## KCNE3, Potassium voltage-gated channel subfamily E member 3, Homo sapiens

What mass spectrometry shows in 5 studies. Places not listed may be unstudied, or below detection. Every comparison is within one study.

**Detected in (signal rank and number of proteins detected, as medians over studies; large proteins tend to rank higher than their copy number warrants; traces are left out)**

  urine  no. 1200 of 2400 (2 studies, 910 to 1400)
  Ewing sarcoma cells  no. 3400 of 7300 (1 study)
  patient-derived tumoroids  no. 3800 of 6600 (1 study)

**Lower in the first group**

  human jejunal enteroids derived from adult stem cells; apical-out suspension culture vs Matrigel culture, both in differentiation medium for 6 days: quantified only in Matrigel enteroids (n=4)